Lipids in medium conditioned by primary human omental adipocytes (positive-mode LC-MS)

Culture medium was collected after 4 hours from primary human omental adipocytes grown alone in a 3D organotypic model. Adipocytes store fat as triacylglycerol and can release fatty acids and lipid-rich material into their surroundings. Lipids in the medium were profiled by reversed-phase UHPLC-QTOF mass spectrometry in positive ion mode.

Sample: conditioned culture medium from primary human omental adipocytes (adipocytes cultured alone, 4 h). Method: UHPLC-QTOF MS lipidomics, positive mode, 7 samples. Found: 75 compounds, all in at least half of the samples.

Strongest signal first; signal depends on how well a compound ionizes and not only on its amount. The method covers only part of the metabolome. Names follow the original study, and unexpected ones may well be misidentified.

  TG 52:2
  TG 52:3
  TG 54:3
  TG 54:4
  TG 50:2
  TG 50:1
  TG 52:4
  TG 54:2
  TG 54:5
  TG 50:3
  TG 48:1
  TG 52:1
  TG 48:2
  TG 46:1
  TG 48:0
  TG 56:3
  TG 54:6
  TG 48:3
  PC 34:2
  TG 52:5
  PC 18:1_16:0
  TG 50:4
  TG 46:0
  TG 51:2
  TG 54:1
  TG 46:2
  TG 50:0
  PC 36:2
  TG 53:3
  TG 51:3
  TG 56:4
  TG 49:1
  TG 56:2
  TG 56:7
  TG 53:2
  PC 36:1
  TG 44:1
  TG 51:1
  TG 49:2
  SM 18:1;O2/16:0
  TG 56:6
  TG 53:4
  TG 56:1
  PC 36:3
  TG 58:2
  TG 60:2
  TG 52:0
  TG 44:2
  PC 16:0_16:0
  TG 58:1
  TG 54:7
  TG 46:3
  TG 55:3
  TG 58:3
  PC 36:4
  PC 38:4
  TG 14:0_14:0_14:0
  TG 51:4
  PC 34:3 (tentative)
  TG 50:5
  TG 49:3
  TG 53:1
  TG 58:7
  TG 58:6
  SM 40:1;O2
  TG 52:6
  TG 60:3
  PC 38:3
  SM 18:1;O2/24:1
  LPC 16:0
  SM 16:1;O2/20:0
  SM 42:1;O2
  SM 18:1;O2/18:0
  PC 40:5
  SM 41:1;O2

The triacylglycerol species at the top, such as TG 52:2, TG 52:3 and TG 54:3, closely match those that dominate the adipocytes themselves, which suggests release of droplet lipid or material from damaged cells rather than secretion of a distinct pool. A few phosphatidylcholines and sphingomyelins appear at much lower rank.